Proteome of ejaculated human sperm from healthy men (1 to 342 of 1713)

Sperm were isolated from the semen of healthy men and their proteins identified by label-free LC-MS/MS. Each man gave a first ejaculate after 3–7 days of abstinence and a second one 1–3 hours later. This page pools both kinds of ejaculate into one picture of what mature human sperm contain.

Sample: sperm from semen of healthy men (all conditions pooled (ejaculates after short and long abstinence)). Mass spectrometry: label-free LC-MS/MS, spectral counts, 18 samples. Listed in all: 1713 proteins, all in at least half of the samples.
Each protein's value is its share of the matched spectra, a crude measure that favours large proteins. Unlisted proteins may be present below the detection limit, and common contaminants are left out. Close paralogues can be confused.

- AKAP4 A-kinase anchor protein 4: 23000 ppm
- AKAP3 A-kinase anchor protein 3: 7700 ppm
- HSP90AA1 Heat shock protein HSP 90-alpha: 7300 ppm
- TUBB4B Tubulin beta-4B chain: 6900 ppm
- TUBA3C Tubulin alpha-3C chain: 6200 ppm
- DYNC1H1 Cytoplasmic dynein 1 heavy chain 1: 6100 ppm
- MYH9 Myosin-9: 6100 ppm
- ODF2 Outer dense fiber protein 2: 5900 ppm
- HSPA5 Endoplasmic reticulum chaperone BiP: 4800 ppm
- FASN Fatty acid synthase: 4800 ppm
- HSPA2 Heat shock-related 70 kDa protein 2: 4700 ppm
- PKM Pyruvate kinase PKM: 4700 ppm
- DNAH17 Dynein axonemal heavy chain 17: 4500 ppm
- ACTB Actin, cytoplasmic 1: 4300 ppm
- DNAH8 Dynein axonemal heavy chain 8: 3800 ppm
- PGK2 Phosphoglycerate kinase 2: 3500 ppm
- GAPDHS Glyceraldehyde-3-phosphate dehydrogenase, testis-specific: 3400 ppm
- FSIP2 Fibrous sheath-interacting protein 2: 3400 ppm
- HSP90B1 Endoplasmin: 3200 ppm
- FLNB Filamin-B: 3000 ppm
- GSTM3 Glutathione S-transferase Mu 3: 3000 ppm
- EEF1A1 Elongation factor 1-alpha 1: 2800 ppm
- CKB Creatine kinase B-type: 2700 ppm, found in 17 of 18
- CLTC Clathrin heavy chain 1: 2700 ppm
- EEF2 Elongation factor 2: 2600 ppm
- ENO1 Alpha-enolase: 2600 ppm
- VCP Transitional endoplasmic reticulum ATPase: 2600 ppm
- DNAH7 Dynein axonemal heavy chain 7: 2500 ppm
- ALDOA Fructose-bisphosphate aldolase A: 2400 ppm
- FN1 Fibronectin: 2400 ppm
- GPX4 Phospholipid hydroperoxide glutathione peroxidase GPX4: 2400 ppm
- HSPA1L Heat shock 70 kDa protein 1-like: 2300 ppm
- GAPDH Glyceraldehyde-3-phosphate dehydrogenase: 2300 ppm
- HK1 Hexokinase-1: 2300 ppm
- ACLY ATP-citrate synthase: 2200 ppm
- ACR Acrosin: 2200 ppm, found in 16 of 18
- CCT2 T-complex protein 1 subunit beta: 2200 ppm
- RUVBL2 RuvB-like 2: 2200 ppm
- HADHA Trifunctional enzyme subunit alpha, mitochondrial: 2200 ppm
- EPRS1 Bifunctional glutamate/proline--tRNA ligase: 2200 ppm
- ANPEP Aminopeptidase N: 2200 ppm
- IDH1 Isocitrate dehydrogenase [NADP] cytoplasmic: 2100 ppm
- HSP90AB1 Heat shock protein HSP 90-beta: 2100 ppm
- TPI1 Triosephosphate isomerase: 2100 ppm
- ODF1 Outer dense fiber protein 1: 2100 ppm, found in 17 of 18
- STIP1 Stress-induced-phosphoprotein 1: 2100 ppm
- PFKP ATP-dependent 6-phosphofructokinase, platelet type: 2000 ppm
- PDIA3 Protein disulfide-isomerase A3: 2000 ppm
- ACRBP Acrosin-binding protein: 2000 ppm
- CABYR Calcium-binding tyrosine phosphorylation-regulated protein: 2000 ppm
- HSPA4L Heat shock 70 kDa protein 4L: 2000 ppm
- HSPA8 Heat shock cognate 71 kDa protein: 2000 ppm
- TLN1 Talin-1: 2000 ppm
- CCT8 T-complex protein 1 subunit theta: 2000 ppm, found in 17 of 18
- PYGB Glycogen phosphorylase, brain form: 1900 ppm
- LRRC37A2 Leucine-rich repeat-containing protein 37A2: 1900 ppm
- DNAH10 Dynein axonemal heavy chain 10: 1900 ppm
- EZR Ezrin: 1900 ppm
- ALB Albumin: 1900 ppm
- ATP5F1B ATP synthase F(1) complex subunit beta, mitochondrial: 1900 ppm
- SPTAN1 Spectrin alpha chain, non-erythrocytic 1: 1900 ppm
- VARS1 Valine--tRNA ligase: 1800 ppm
- MDH2 Malate dehydrogenase, mitochondrial: 1800 ppm, found in 16 of 18
- ACTN4 Alpha-actinin-4: 1800 ppm
- CAND1 Cullin-associated NEDD8-dissociated protein 1: 1800 ppm
- CCT5 T-complex protein 1 subunit epsilon: 1800 ppm
- GCN1 Stalled ribosome sensor GCN1: 1800 ppm
- HYOU1 Hypoxia up-regulated protein 1: 1800 ppm
- CCT3 T-complex protein 1 subunit gamma: 1700 ppm
- NUP210L Nuclear pore membrane glycoprotein 210-like: 1700 ppm
- ATP5F1A ATP synthase F(1) complex subunit alpha, mitochondrial: 1700 ppm, found in 17 of 18
- HSPA4 Heat shock 70 kDa protein 4: 1700 ppm
- IQCN IQ domain-containing protein N: 1700 ppm
- SORD Sorbitol dehydrogenase: 1700 ppm, found in 17 of 18
- UBR4 E3 ubiquitin-protein ligase UBR4: 1600 ppm
- TEKT4 Tektin-4: 1600 ppm, found in 17 of 18
- TPP2 Tripeptidyl-peptidase 2: 1600 ppm
- CLU Clusterin: 1600 ppm, found in 16 of 18
- ACO2 Aconitate hydratase, mitochondrial: 1600 ppm
- PDCD6IP Programmed cell death 6-interacting protein: 1600 ppm
- CCT7 T-complex protein 1 subunit eta: 1500 ppm
- DNAH3 Dynein axonemal heavy chain 3: 1500 ppm
- MYH10 Myosin-10: 1500 ppm
- PGAM2 Phosphoglycerate mutase 2: 1500 ppm
- UBA1 Ubiquitin-like modifier-activating enzyme 1: 1500 ppm, found in 17 of 18
- DNAH1 Dynein axonemal heavy chain 1: 1500 ppm
- MYOF Myoferlin: 1500 ppm, found in 17 of 18
- HSPD1 60 kDa heat shock protein, mitochondrial: 1500 ppm, found in 17 of 18
- IQGAP1 Ras GTPase-activating-like protein IQGAP1: 1500 ppm
- PRKAR2A cAMP-dependent protein kinase type II-alpha regulatory subunit: 1500 ppm, found in 17 of 18
- ANXA6 Annexin A6: 1500 ppm
- DNAH2 Dynein axonemal heavy chain 2: 1500 ppm
- MYO6 Unconventional myosin-VI: 1500 ppm
- PSMC3 26S proteasome regulatory subunit 6A: 1500 ppm, found in 17 of 18
- MLF1 Myeloid leukemia factor 1: 1500 ppm
- ACSL1 Long-chain-fatty-acid--CoA ligase 1: 1400 ppm
- ROPN1B Ropporin-1B: 1400 ppm, found in 15 of 18
- PGK1 Phosphoglycerate kinase 1: 1400 ppm, found in 17 of 18
- LAP3 Cytosol aminopeptidase: 1400 ppm, found in 17 of 18
- ANXA5 Annexin A5: 1400 ppm, found in 16 of 18
- ACP3 Prostatic acid phosphatase: 1400 ppm, found in 14 of 18
- GPI Glucose-6-phosphate isomerase: 1400 ppm
- ATP5IF1 ATPase inhibitor, mitochondrial: 1400 ppm
- DCTN1 Dynactin subunit 1: 1400 ppm
- CCT4 T-complex protein 1 subunit delta: 1400 ppm
- NPEPPS Puromycin-sensitive aminopeptidase: 1400 ppm
- PSME4 Proteasome activator complex subunit 4: 1400 ppm
- PHGDH D-3-phosphoglycerate dehydrogenase: 1300 ppm, found in 14 of 18
- CNDP2 Cytosolic non-specific dipeptidase: 1300 ppm
- ANXA1 Annexin A1: 1300 ppm
- DNAH6 Dynein axonemal heavy chain 6: 1300 ppm
- CCDC136 Coiled-coil domain-containing protein 136: 1300 ppm, found in 17 of 18
- NSF Vesicle-fusing ATPase: 1300 ppm
- PPIA Peptidyl-prolyl cis-trans isomerase A: 1300 ppm, found in 17 of 18
- P4HB Protein disulfide-isomerase: 1300 ppm
- AGL Glycogen debranching enzyme: 1300 ppm
- AARS1 Alanine--tRNA ligase, cytoplasmic: 1300 ppm
- LDHC L-lactate dehydrogenase C chain: 1300 ppm
- DPP4 Dipeptidyl peptidase 4: 1300 ppm, found in 17 of 18
- SLC25A31 ADP/ATP translocase 4: 1300 ppm
- YWHAE 14-3-3 protein epsilon: 1300 ppm
- SAXO1 Stabilizer of axonemal microtubules 1: 1300 ppm
- EEF1G Elongation factor 1-gamma: 1300 ppm, found in 17 of 18
- RAB2A Ras-related protein Rab-2A: 1300 ppm, found in 15 of 18
- TEKT3 Tektin-3: 1300 ppm, found in 15 of 18
- ZPBP Zona pellucida-binding protein 1: 1300 ppm, found in 14 of 18
- KLK3 Prostate-specific antigen: 1300 ppm, found in 14 of 18
- CALR Calreticulin: 1300 ppm, found in 17 of 18
- PRDX6 Peroxiredoxin-6: 1300 ppm, found in 17 of 18
- CUL3 Cullin-3: 1300 ppm, found in 17 of 18
- HUWE1 E3 ubiquitin-protein ligase HUWE1: 1300 ppm
- ACAT1 Acetyl-CoA acetyltransferase, mitochondrial: 1300 ppm, found in 16 of 18
- PRDX1 Peroxiredoxin-1: 1300 ppm, found in 17 of 18
- FH Fumarate hydratase, mitochondrial: 1300 ppm
- YWHAZ 14-3-3 protein zeta/delta: 1200 ppm
- SPMIP6 Sperm microtubule inner protein 6: 1200 ppm, found in 17 of 18
- PDIA4 Protein disulfide-isomerase A4: 1200 ppm, found in 17 of 18
- IPO5 Importin-5: 1200 ppm
- CALM1 Calmodulin-1: 1200 ppm, found in 16 of 18
- GFPT1 Glutamine--fructose-6-phosphate aminotransferase [isomerizing] 1: 1200 ppm
- RUVBL1 RuvB-like 1: 1200 ppm
- PSMD2 26S proteasome non-ATPase regulatory subunit 2: 1200 ppm
- TGM4 Protein-glutamine gamma-glutamyltransferase 4: 1200 ppm
- KARS1 Lysine--tRNA ligase: 1200 ppm
- RARS1 Arginine--tRNA ligase, cytoplasmic: 1200 ppm, found in 17 of 18
- ALDH9A1 4-trimethylaminobutyraldehyde dehydrogenase: 1200 ppm, found in 17 of 18
- TCP1 T-complex protein 1 subunit alpha: 1200 ppm, found in 17 of 18
- HSPA1A Heat shock 70 kDa protein 1A: 1200 ppm, found in 17 of 18
- USP7 Ubiquitin carboxyl-terminal hydrolase 7: 1200 ppm
- HADHB Trifunctional enzyme subunit beta, mitochondrial: 1200 ppm
- SPACA3 Sperm acrosome membrane-associated protein 3: 1100 ppm, found in 17 of 18
- PRKACA cAMP-dependent protein kinase catalytic subunit alpha: 1100 ppm, found in 15 of 18
- HSPB1 Heat shock protein beta-1: 1100 ppm
- EIF3A Eukaryotic translation initiation factor 3 subunit A: 1100 ppm
- MYH14 Myosin-14: 1100 ppm, found in 16 of 18
- VDAC2 Non-selective voltage-gated ion channel VDAC2: 1100 ppm, found in 16 of 18
- OGDH 2-oxoglutarate dehydrogenase complex component E1: 1100 ppm, found in 16 of 18
- SPTBN1 Spectrin beta chain, non-erythrocytic 1: 1100 ppm
- CFAP45 Cilia- and flagella-associated protein 45: 1100 ppm, found in 17 of 18
- OPLAH 5-oxoprolinase: 1100 ppm
- VDAC3 Non-selective voltage-gated ion channel VDAC3: 1100 ppm, found in 16 of 18
- PARK7 Parkinson disease protein 7: 1100 ppm, found in 15 of 18
- FKBP4 Peptidyl-prolyl cis-trans isomerase FKBP4: 1100 ppm, found in 16 of 18
- ACO1 Cytoplasmic aconitate hydratase: 1100 ppm
- PSMD1 26S proteasome non-ATPase regulatory subunit 1: 1100 ppm
- ECPAS Proteasome adapter and scaffold protein ECM29: 1100 ppm, found in 16 of 18
- DECR1 2,4-dienoyl-CoA reductase [(3E)-enoyl-CoA-producing], mitochondrial: 1100 ppm, found in 16 of 18
- PPP2R1A Serine/threonine-protein phosphatase 2A 65 kDa regulatory subunit A alpha isoform: 1100 ppm
- MME Neprilysin: 1000 ppm, found in 17 of 18
- GANAB Neutral alpha-glucosidase AB: 1000 ppm
- CYB5R2 NADH-cytochrome b5 reductase 2: 1000 ppm, found in 17 of 18
- ATP2B4 Plasma membrane calcium-transporting ATPase 4: 1000 ppm
- PSMC2 26S proteasome regulatory subunit 7: 1000 ppm
- PSMC6 26S proteasome regulatory subunit 10B: 1000 ppm
- EIF4G1 Eukaryotic translation initiation factor 4 gamma 1: 1000 ppm, found in 17 of 18
- WDR1 WD repeat-containing protein 1: 1000 ppm, found in 16 of 18
- PSMC1 26S proteasome regulatory subunit 4: 1000 ppm, found in 17 of 18
- LCP1 Plastin-2: 1000 ppm, found in 15 of 18
- CFAP57 Cilia- and flagella-associated protein 57: 1000 ppm
- CIMIP2A Ciliary microtubule inner protein 2A: 990 ppm, found in 16 of 18
- ANXA2 Annexin A2: 980 ppm
- ATP1A4 Sodium/potassium-transporting ATPase subunit alpha-4: 980 ppm
- UBA6 Ubiquitin-like modifier-activating enzyme 6: 980 ppm, found in 17 of 18
- TEKT5 Tektin-5: 980 ppm, found in 17 of 18
- GDI2 Rab GDP dissociation inhibitor beta: 970 ppm
- AHCY Adenosylhomocysteinase: 970 ppm, found in 17 of 18
- LRRC37B Leucine-rich repeat-containing protein 37B: 970 ppm, found in 16 of 18
- EFHC1 EF-hand domain-containing protein 1: 970 ppm, found in 17 of 18
- CAP1 Adenylyl cyclase-associated protein 1: 960 ppm, found in 17 of 18
- KIF5B Kinesin-1 heavy chain: 960 ppm, found in 17 of 18
- LARS1 Leucine--tRNA ligase, cytoplasmic: 960 ppm, found in 17 of 18
- XPO7 Exportin-7: 960 ppm, found in 17 of 18
- SDHA Succinate dehydrogenase [ubiquinone] flavoprotein subunit, mitochondrial: 950 ppm, found in 17 of 18
- GARIN3 Golgi-associated RAB2 interactor protein 3: 950 ppm
- CAPZB F-actin-capping protein subunit beta: 950 ppm, found in 16 of 18
- GLUL Glutamine synthetase: 950 ppm, found in 14 of 18
- HSPA9 Stress-70 protein, mitochondrial: 940 ppm, found in 17 of 18
- ODAD2 Outer dynein arm-docking complex subunit 2: 940 ppm, found in 17 of 18
- NUP93 Nuclear pore complex protein Nup93: 940 ppm
- ASRGL1 Isoaspartyl peptidase/L-asparaginase: 940 ppm, found in 17 of 18
- PGD 6-phosphogluconate dehydrogenase, decarboxylating: 930 ppm, found in 15 of 18
- CPD Carboxypeptidase D: 930 ppm
- HYDIN Hydrocephalus-inducing protein homolog: 930 ppm
- HDLBP Vigilin: 930 ppm
- NAMPT Nicotinamide phosphoribosyltransferase: 920 ppm, found in 16 of 18
- COPA Coatomer subunit alpha: 920 ppm, found in 17 of 18
- ACE Angiotensin-converting enzyme: 920 ppm, found in 15 of 18
- ACACA Acetyl-CoA carboxylase 1: 910 ppm
- CS Citrate synthase, mitochondrial: 910 ppm, found in 16 of 18
- CAPZA3 F-actin-capping protein subunit alpha-3: 910 ppm
- SPESP1 Sperm equatorial segment protein 1: 890 ppm
- IMPA1 Inositol monophosphatase 1: 890 ppm, found in 15 of 18
- COPB1 Coatomer subunit beta: 890 ppm, found in 17 of 18
- CPT2 Carnitine O-palmitoyltransferase 2, mitochondrial: 880 ppm
- PSMC5 26S proteasome regulatory subunit 8: 880 ppm, found in 17 of 18
- DNAH12 Dynein axonemal heavy chain 12: 880 ppm
- CCT6A T-complex protein 1 subunit zeta: 870 ppm
- AHNAK Neuroblast differentiation-associated protein AHNAK: 870 ppm, found in 16 of 18
- USP14 Ubiquitin carboxyl-terminal hydrolase 14: 870 ppm, found in 16 of 18
- GSPT1 Eukaryotic peptide chain release factor GTP-binding subunit ERF3A: 860 ppm, found in 17 of 18
- CFL1 Cofilin-1: 860 ppm, found in 17 of 18
- AKR1B1 Aldo-keto reductase family 1 member B1: 860 ppm, found in 17 of 18
- EPHX2 Bifunctional epoxide hydrolase 2: 860 ppm, found in 16 of 18
- KLHL10 Kelch-like protein 10: 860 ppm
- NME8 Thioredoxin domain-containing protein 3: 860 ppm, found in 16 of 18
- PPP1CC Serine/threonine-protein phosphatase PP1-gamma catalytic subunit: 850 ppm, found in 16 of 18
- TKFC Triokinase/FMN cyclase: 850 ppm, found in 17 of 18
- EFCAB6 EF-hand calcium-binding domain-containing protein 6: 850 ppm
- AP1B1 AP-1 complex subunit beta-1: 840 ppm, found in 17 of 18
- DNAJC13 DnaJ homolog subfamily C member 13: 840 ppm, found in 17 of 18
- USP5 Ubiquitin carboxyl-terminal hydrolase 5: 840 ppm, found in 17 of 18
- EEA1 Early endosome antigen 1: 840 ppm
- LRBA Lipopolysaccharide-responsive and beige-like anchor protein: 840 ppm
- VPS13A Intermembrane lipid transfer protein VPS13A: 840 ppm, found in 17 of 18
- COPG1 Coatomer subunit gamma-1: 840 ppm, found in 16 of 18
- DMXL1 DmX-like protein 1: 840 ppm
- DDB1 DNA damage-binding protein 1: 840 ppm
- USP9X Ubiquitin carboxyl-terminal hydrolase 9X: 830 ppm, found in 17 of 18
- AKR1A1 Aldo-keto reductase family 1 member A1: 830 ppm, found in 15 of 18
- SHTN1 Shootin-1: 820 ppm, found in 16 of 18
- EFHC2 EF-hand domain-containing family member C2: 820 ppm
- IMMT MICOS complex subunit MIC60: 820 ppm, found in 17 of 18
- IL4I1 L-amino-acid oxidase: 810 ppm, found in 17 of 18
- CANX Calnexin: 810 ppm, found in 16 of 18
- DARS1 Aspartate--tRNA ligase, cytoplasmic: 810 ppm, found in 15 of 18
- ALDH1A3 Retinaldehyde dehydrogenase 3: 800 ppm
- TTLL12 Tubulin--tyrosine ligase-like protein 12: 800 ppm, found in 15 of 18
- NEFH Neurofilament heavy polypeptide: 800 ppm, found in 16 of 18
- NUP155 Nuclear pore complex protein Nup155: 800 ppm, found in 15 of 18
- GOT1 Aspartate aminotransferase, cytoplasmic: 800 ppm, found in 16 of 18
- DYNLL1 Dynein light chain 1, cytoplasmic: 790 ppm, found in 15 of 18
- SERPINB6 Serpin B6: 790 ppm, found in 16 of 18
- H2BC1 Histone H2B type 1-A: 780 ppm, found in 14 of 18
- OXCT1 Succinyl-CoA:3-ketoacid coenzyme A transferase 1, mitochondrial: 780 ppm, found in 15 of 18
- IQGAP2 Ras GTPase-activating-like protein IQGAP2: 780 ppm
- CDC37 Hsp90 co-chaperone Cdc37: 780 ppm, found in 17 of 18
- PGM3 Phosphoacetylglucosamine mutase: 780 ppm, found in 17 of 18
- ADH5 Alcohol dehydrogenase class-3: 770 ppm, found in 17 of 18
- MARS1 Methionine--tRNA ligase, cytoplasmic: 770 ppm
- TSGA10 Testis-specific gene 10 protein: 770 ppm, found in 15 of 18
- PFKL ATP-dependent 6-phosphofructokinase, liver type: 770 ppm, found in 17 of 18
- PSMC4 26S proteasome regulatory subunit 6B: 770 ppm
- DNAJB1 DnaJ homolog subfamily B member 1: 770 ppm, found in 15 of 18
- QARS1 Glutamine--tRNA ligase: 770 ppm
- TPPP2 Tubulin polymerization-promoting protein family member 2: 770 ppm, found in 16 of 18
- DLAT Dihydrolipoyllysine-residue acetyltransferase component of pyruvate dehydrogenase complex, mitochondrial: 770 ppm, found in 14 of 18
- PAFAH1B1 Platelet-activating factor acetylhydrolase IB subunit beta: 760 ppm, found in 16 of 18
- TEKT2 Tektin-2: 760 ppm, found in 15 of 18
- SND1 Staphylococcal nuclease domain-containing protein 1: 760 ppm
- DYNC2H1 Cytoplasmic dynein 2 heavy chain 1: 760 ppm
- TGM2 Protein-glutamine gamma-glutamyltransferase 2: 760 ppm, found in 14 of 18
- XPNPEP1 Xaa-Pro aminopeptidase 1: 760 ppm, found in 16 of 18
- PSMD3 26S proteasome non-ATPase regulatory subunit 3: 760 ppm, found in 17 of 18
- IARS1 Isoleucine--tRNA ligase, cytoplasmic: 750 ppm
- PRKCD Protein kinase C delta type: 740 ppm, found in 15 of 18
- YWHAQ 14-3-3 protein theta: 740 ppm, found in 16 of 18
- SLC2A14 Solute carrier family 2, facilitated glucose transporter member 14: 740 ppm, found in 15 of 18
- KRT8 Keratin, type II cytoskeletal 8: 740 ppm, found in 15 of 18
- S100A8 Protein S100-A8: 740 ppm, found in 14 of 18
- GK2 Glycerol kinase 2: 740 ppm, found in 16 of 18
- ENKUR Enkurin: 740 ppm, found in 16 of 18
- UGP2 UTP--glucose-1-phosphate uridylyltransferase: 740 ppm, found in 15 of 18
- HSPH1 Heat shock protein 105 kDa: 740 ppm, found in 17 of 18
- CFAP58 Cilia- and flagella-associated protein 58: 730 ppm, found in 17 of 18
- RAB1A Ras-related protein Rab-1A: 730 ppm, found in 17 of 18
- PRKCSH Glucosidase 2 subunit beta: 730 ppm, found in 16 of 18
- ODAD4 Outer dynein arm-docking complex subunit 4: 730 ppm, found in 17 of 18
- KPNB1 Importin subunit beta-1: 730 ppm, found in 17 of 18
- MNS1 Meiosis-specific nuclear structural protein 1: 730 ppm, found in 15 of 18
- AZGP1 Zinc-alpha-2-glycoprotein: 730 ppm, found in 17 of 18
- CIMAP1A Ciliary microtubule associated protein 1A: 730 ppm, found in 14 of 18
- VPS13C Intermembrane lipid transfer protein VPS13C: 720 ppm, found in 17 of 18
- DLD Dihydrolipoyl dehydrogenase, mitochondrial: 710 ppm, found in 16 of 18
- TEKTL1 Tektin-like protein 1: 710 ppm, found in 17 of 18
- DNM2 Dynamin-2: 710 ppm, found in 16 of 18
- DNALI1 Axonemal dynein light intermediate polypeptide 1: 710 ppm, found in 17 of 18
- AP2A1 AP-2 complex subunit alpha-1: 700 ppm, found in 16 of 18
- TSBP1 Testis-expressed basic protein 1: 700 ppm, found in 17 of 18
- SKIC3 Superkiller complex protein 3: 700 ppm
- MYO1C Unconventional myosin-Ic: 700 ppm
- NANS N-acetylneuraminate-9-phosphate synthase: 700 ppm, found in 17 of 18
- SMCP Sperm mitochondrial-associated cysteine-rich protein: 700 ppm, found in 16 of 18
- CPE Carboxypeptidase E: 690 ppm, found in 16 of 18
- NUCB2 Nucleobindin-2: 690 ppm, found in 16 of 18
- ODAD3 Outer dynein arm-docking complex subunit 3: 690 ppm, found in 17 of 18
- UQCRC1 Cytochrome b-c1 complex subunit 1, mitochondrial: 690 ppm, found in 16 of 18
- GSTM1 Glutathione S-transferase Mu 1: 690 ppm, found in 16 of 18
- IARS2 Isoleucine--tRNA ligase, mitochondrial: 690 ppm, found in 16 of 18
- ARFGEF2 Brefeldin A-inhibited guanine nucleotide-exchange protein 2: 690 ppm
- ACTN1 Alpha-actinin-1: 690 ppm, found in 15 of 18
- SPATA18 Mitochondria-eating protein: 690 ppm, found in 15 of 18
- CSE1L Exportin-2: 690 ppm, found in 16 of 18
- PITRM1 Presequence protease, mitochondrial: 690 ppm, found in 16 of 18
- XPO1 Exportin-1: 680 ppm, found in 16 of 18
- PABPC1 Polyadenylate-binding protein 1: 680 ppm, found in 15 of 18
- PLIN3 Perilipin-3: 680 ppm, found in 16 of 18
- CPT1B Carnitine O-palmitoyltransferase 1, muscle isoform: 680 ppm, found in 16 of 18
- FLII Protein flightless-1 homolog: 670 ppm, found in 16 of 18
- EIF4A1 Eukaryotic initiation factor 4A-I: 670 ppm, found in 17 of 18
- NDRG1 Protein NDRG1: 670 ppm, found in 15 of 18
- SPATA31H1 Spermatogenesis-associated protein 31H1: 670 ppm, found in 16 of 18
- ANXA3 Annexin A3: 670 ppm, found in 17 of 18
- PAICS Bifunctional phosphoribosylaminoimidazole carboxylase/phosphoribosylaminoimidazole succinocarboxamide synthetase: 670 ppm, found in 16 of 18
- RPS27A Ubiquitin-ribosomal protein eS31 fusion protein: 670 ppm, found in 13 of 18
- DBI Acyl-CoA-binding protein: 670 ppm, found in 15 of 18
- GSN Gelsolin: 670 ppm, found in 17 of 18
- RNH1 Ribonuclease inhibitor: 670 ppm, found in 16 of 18
- CCDC63 Coiled-coil domain-containing protein 63: 670 ppm, found in 17 of 18
- SPANXA1 Sperm protein associated with the nucleus on the X chromosome A: 670 ppm, found in 15 of 18
- NDUFS1 NADH-ubiquinone oxidoreductase 75 kDa subunit, mitochondrial: 670 ppm, found in 17 of 18
- RPN1 Dolichyl-diphosphooligosaccharide--protein glycosyltransferase subunit 1: 660 ppm, found in 16 of 18
- ACSL6 Long-chain-fatty-acid--CoA ligase 6: 660 ppm, found in 16 of 18
- PDHA2 Pyruvate dehydrogenase E1 component subunit alpha, testis-specific form, mitochondrial: 660 ppm
- WARS1 Tryptophan--tRNA ligase, cytoplasmic: 660 ppm, found in 16 of 18
- DNAJA4 DnaJ homolog subfamily A member 4: 660 ppm, found in 17 of 18
- GAS8 Dynein regulatory complex subunit 4: 660 ppm, found in 17 of 18
- SFN 14-3-3 protein sigma: 660 ppm, found in 16 of 18
- IPO4 Importin-4: 660 ppm
- CARS1 Cysteine--tRNA ligase, cytoplasmic: 660 ppm, found in 16 of 18
- PYGL Glycogen phosphorylase, liver form: 660 ppm, found in 16 of 18
- CBR1 Carbonyl reductase [NADPH] 1: 660 ppm, found in 14 of 18
- NUP205 Nuclear pore complex protein Nup205: 660 ppm, found in 17 of 18

Flagellar structures dominate the top of the list: fibrous sheath proteins (AKAP4, AKAP3, FSIP2), outer dense fibre proteins (ODF2, ODF1) and axonemal dynein heavy chains. The sperm-specific glycolytic isoforms PGK2 and GAPDHS also rank highly, reflecting the glycolysis that runs along the sperm tail, and the acrosomal enzyme acrosin appears among them. Fibronectin comes from seminal plasma and shows that some seminal fluid was carried over with the sperm. Values are each protein's share of all spectra, not absolute amounts, and the 18 replicates come from only 5 men, so they are repeat measurements of fewer individuals.